**Proteins of ejaculate seminal plasma from captive Bornean orangutans (Pongo pygmaeus)**

Ejaculates from captive adult Bornean orangutans were collected by hand massage and liquefied in F-12 medium. They were then centrifuged, and the cell-free supernatant was taken as seminal plasma. Its proteins were separated on a gel, digested and identified by LC-MS/MS, with abundance estimated from spectral counts. Seminal plasma is made mostly of secretions from the seminal vesicles and prostate, and it carries antioxidant and protective proteins for sperm.

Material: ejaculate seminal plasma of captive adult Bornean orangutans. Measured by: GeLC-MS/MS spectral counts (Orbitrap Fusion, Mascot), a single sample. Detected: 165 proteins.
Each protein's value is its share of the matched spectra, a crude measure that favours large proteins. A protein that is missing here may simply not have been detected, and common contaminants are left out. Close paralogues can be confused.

• SEMG2 Semenogelin-2 from Pongo pygmaeus  210000 ppm
• KLK3 Kallikrein-related peptidase 3 from Pongo pygmaeus  80000 ppm
• TGM4 Protein-glutamine gamma-glutamyltransferase 4  78000 ppm
• SEMG1 Semenogelin I isoform a preproprotein  54000 ppm
• ALB Albumin  49000 ppm
• AMY1C Alpha-amylase  32000 ppm
• ACTB Actin, cytoplasmic 1  25000 ppm
• SERPINA1 Serpin family A member 1  25000 ppm
• MSMB Beta-microseminoprotein from Pongo pygmaeus  23000 ppm
• TGM4 Protein-glutamine gamma-glutamyltransferase 4 from Pongo pygmaeus  23000 ppm
• SERPINA5 Serpin family A member 5  22000 ppm
• ACPP acid phosphatase from Pongo pygmaeus  21000 ppm
• CLU Clusterin  16000 ppm
• CRISP1 Cysteine rich secretory protein 1  15000 ppm
• CK820_G0015499 PATE4 isoform 1  13000 ppm
• NPC2 NPC intracellular cholesterol transporter 2  13000 ppm
• AZGP1 Zinc-alpha-2-glycoprotein  12000 ppm
• CK820_G0052060 IGHG1 isoform 1  11000 ppm
• PON3 Paraoxonase  7500 ppm
• GPX5 Glutathione peroxidase  7400 ppm
• FAM3D FAM3 metabolism regulating signaling molecule D  7100 ppm
• LPL Lipoprotein lipase  6600 ppm
• GC Vitamin D-binding protein  6000 ppm
• PRDX6 Peroxiredoxin-6  5600 ppm
• CK820_G0035224 CST3 isoform 1  5500 ppm
• LCP1 Lymphocyte cytosolic protein 1  5300 ppm
• CFL1 Cofilin 1  5200 ppm
• LGALS3 Galectin  4700 ppm
• B2M Beta-2-microglobulin  4500 ppm
• LOC742388 UPAR/Ly6 domain-containing protein  4200 ppm
• CA2 Carbonic anhydrase  4200 ppm
• DEFB126 Beta-defensin 126 from Pongo pygmaeus  4200 ppm
• GSTP1 Glutathione S-transferase  4100 ppm
• PRDX1 Peroxiredoxin-1  4100 ppm
• CK820_G0007374 Phosphoglycerate kinase  3900 ppm
• PPIB Peptidyl-prolyl cis-trans isomerase  3900 ppm
• ALDOA Fructose-bisphosphate aldolase A  3800 ppm
• SLPI Secretory leukocyte peptidase inhibitor  3800 ppm
• ANXA2 Annexin  3600 ppm
• COCH Cochlin  3600 ppm
• SERPINA4 Serpin family A member 4  3400 ppm
• IDH1 Isocitrate dehydrogenase  3300 ppm
• TIMP1 Metalloproteinase inhibitor 1  3300 ppm
• APCS Pentraxin family member  3100 ppm
• IGLC3 Immunoglobulin lambda constant 3 (Kern-Oz+ marker)  3100 ppm
• QSOX1 Sulfhydryl oxidase  3100 ppm
• CK820_G0014324 Golgi-associated plant pathogenesis-related protein 1  3000 ppm
• PLA1A Phospholipase A1 member A  3000 ppm
• CK820_G0031509 Phosphoglycerate mutase  3000 ppm
• A0A2J8MSY7 DSTN isoform 4  2800 ppm
• SERPINA3 Serpin family A member 3  2800 ppm
• LOC129143398 Tubulin alpha chain  2800 ppm
• SERPINC1 Antithrombin-III  2700 ppm
• CK820_G0030137 Glucose-6-phosphate isomerase  2700 ppm
• A0A2I3S2X8 aldehyde dehydrogenase (NAD(+))  2500 ppm
• LDHB L-lactate dehydrogenase B chain  2400 ppm
• PPIA Peptidyl-prolyl cis-trans isomerase A  2400 ppm
• LRG1 Leucine rich alpha-2-glycoprotein 1  2400 ppm
• PEBP1 Phosphatidylethanolamine-binding protein 1  2400 ppm
• PKM Pyruvate kinase  2200 ppm
• CK820_G0051444 IGKC isoform 1  2200 ppm
• CK820_G0005636 L-lactate dehydrogenase  2200 ppm
• RAC1 small monomeric GTPase  2200 ppm
• ASAH1 Acid ceramidase  2200 ppm
• EEF1A1 Elongation factor 1-alpha 1  2000 ppm
• PACSIN2 PACSIN2 isoform 1  2000 ppm
• GGH folate gamma-glutamyl hydrolase  1900 ppm
• MDH1 Malate dehydrogenase  1900 ppm
• ENO1 phosphopyruvate hydratase  1900 ppm
• CK820_G0043735 Glutathione S-transferase  1900 ppm
• CK820_G0040361 Cathepsin B  1700 ppm
• GAPDH Glyceraldehyde-3-phosphate dehydrogenase  1700 ppm
• EZR Ezrin  1700 ppm
• ARPC4 Actin-related protein 2/3 complex subunit 4  1700 ppm
• CPM Carboxypeptidase M  1700 ppm
• EFNA1 Ephrin-A1  1600 ppm
• AKR1B1 aldose reductase  1600 ppm
• AK1 Adenylate kinase isoenzyme 1  1600 ppm
• ZPBP ZPBP isoform 2  1600 ppm
• A2NVA6 Immunglobulin alpha heavy chain from Pongo pygmaeus  1600 ppm
• PRDX2 Peroxiredoxin-2  1400 ppm
• SCPEP1 Carboxypeptidase  1400 ppm
• CDH1 Cadherin-1  1400 ppm
• CK820_G0038804 SDCBP isoform 3  1400 ppm
• ANXA5 Annexin A5  1400 ppm
• GPX3 Glutathione peroxidase 3 from Pongo pygmaeus  1400 ppm
• CK820_G0001989 YWHAZ isoform 15  1400 ppm
• E1U7Q6 Alpha-2-HS-glycoprotein from Pongo pygmaeus  1300 ppm
• CK820_G0030441 FCGBP isoform 1  1300 ppm
• CK820_G0020414 Proteasome subunit alpha type  1300 ppm
• RNASE4 Ribonuclease 4  1300 ppm
• CLIC1 Chloride intracellular channel protein  1300 ppm
• BPIFB1 BPI fold-containing family B member 1  1300 ppm
• CTSL Cathepsin L  1100 ppm
• PFN1 Profilin  1100 ppm
• CK820_G0007373 CRISP3 isoform 3  1100 ppm
• PSMA3 Proteasome subunit alpha type  1100 ppm
• TXN Thioredoxin  1100 ppm
• RHOC Ras homolog family member C  1100 ppm
• EDDM3B EDDM3B isoform 1  1100 ppm
• SEMG2 Semenogelin-2  1100 ppm
• CYCS Cytochrome c  1100 ppm
• CTSC Dipeptidyl peptidase 1  1100 ppm
• A0A2I3TJ68 VWFD domain-containing protein  1100 ppm
• CK820_G0020822 Alpha-amylase  1100 ppm
• APOD Apolipoprotein D  1100 ppm
• PTPA Serine/threonine-protein phosphatase 2A activator  1100 ppm
• HPR Haptoglobin-related protein  940 ppm
• CD9 Tetraspanin  940 ppm
• PPIC Peptidyl-prolyl cis-trans isomerase  940 ppm
• FABP5 FABP5 isoform 1  940 ppm
• A0A2I3TDT0 Beta-hexosaminidase  940 ppm
• PSMB6 Proteasome subunit beta  780 ppm
• RBP2 RBP2 isoform 3  780 ppm
• CK820_G0022846 Transmembrane protease serine 2  780 ppm
• GSTT2 glutathione transferase  780 ppm
• CK820_G0046953 Extracellular matrix protein 1  780 ppm
• CHID1 Chitinase domain-containing protein 1  780 ppm
• CK820_G0043737 Glutathione S-transferase  780 ppm
• CK820_G0053724 von Willebrand factor A domain-containing protein 1  780 ppm
• SPACA3 Sperm acrosome membrane-associated protein 3  780 ppm
• ARF1 ADP-ribosylation factor 1  780 ppm
• CK820_G0022439 Inositol-1-monophosphatase  780 ppm
• PSMA5 Proteasome subunit alpha type  780 ppm
• PSMA4 Proteasome subunit alpha type  780 ppm
• PSMA8 Proteasome subunit alpha type  780 ppm
• LCN2 Lipocalin 2  780 ppm
• RAP1B Ras-related protein Rap-1b  780 ppm
• RAB8A small monomeric GTPase  780 ppm
• CRTAC1 Cartilage acidic protein 1  630 ppm
• TUBB4B Tubulin beta chain  630 ppm
• SORD Sorbitol dehydrogenase  630 ppm
• PTGR1 Prostaglandin reductase 1  630 ppm
• ATP5F1A ATP synthase F(1) complex subunit alpha, mitochondrial  630 ppm
• DPEP3 DPEP3 isoform 1  630 ppm
• CK820_G0041167 Cubilin  630 ppm
• YWHAE 14-3-3 protein epsilon  630 ppm
• AHCY Adenosylhomocysteinase  630 ppm
• ACP1 Low molecular weight phosphotyrosine protein phosphatase  630 ppm
• PTGDS Prostaglandin-H2 D-isomerase from Pongo pygmaeus  630 ppm
• CAPZB F-actin-capping protein subunit beta  630 ppm
• SIL1 Nucleotide exchange factor SIL1  630 ppm
• TPI1 Triosephosphate isomerase  630 ppm
• DYNLL2 Dynein light chain  630 ppm
• STOM STOM isoform 3  630 ppm
• CK820_G0052055 IGHG2 isoform 1  630 ppm
• PSMA7 Proteasome subunit alpha type  630 ppm
• PGK1 Phosphoglycerate kinase 1  630 ppm
• A0A2I3RW62 Small ribosomal subunit protein uS15 N-terminal domain-containing protein  470 ppm
• EDDM3A EDDM3A isoform 1  470 ppm
• FBP1 Fructose-1,6-bisphosphatase 1  470 ppm
• CK820_G0046709 Glyoxalase domain-containing protein 4  470 ppm
• CTBS Di-N-acetylchitobiase  470 ppm
• PSMA1 Proteasome subunit alpha type  470 ppm
• RNASET2 Ribonuclease T2  470 ppm
• ACAT2 ACAT2 isoform 1  470 ppm
• PSMB4 Proteasome subunit beta  470 ppm
• SLC2A5 Solute carrier family 2, facilitated glucose transporter member 5  470 ppm
• PSMB7 Proteasome subunit beta  470 ppm
• A0A2I3TDV9 IF rod domain-containing protein  470 ppm
• SOD1 Superoxide dismutase [Cu-Zn]  470 ppm
• CK820_G0015172 T-complex protein 1 subunit delta  470 ppm
• LDHA L-lactate dehydrogenase A chain  470 ppm
• ALDH9A1 4-trimethylaminobutyraldehyde dehydrogenase  470 ppm
• CFB Complement factor B  470 ppm

The top of the list is dominated by semenogelins, the seminal vesicle proteins that form the ejaculate coagulum. Prostatic secretions are also prominent, including KLK3 (prostate-specific antigen), TGM4, MSMB and acid phosphatase; KLK3 is the protease that dissolves the coagulum during liquefaction. Identifications were made against sequences from related primates, and some proteins, such as TGM4 and SEMG2, appear more than once as separate entries.